== NCU00295 – DUF1760-domain-containing protein in Neurospora crassa ==

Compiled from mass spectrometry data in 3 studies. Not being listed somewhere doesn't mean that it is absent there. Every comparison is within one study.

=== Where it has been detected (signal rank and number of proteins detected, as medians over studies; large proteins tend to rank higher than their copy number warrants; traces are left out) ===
- mycelium	no. 1600 of 3600 (1 study)
- cultured cells	no. 1700 of 3200 (2 studies)
- conidia	no. 2200 of 3600 (1 study)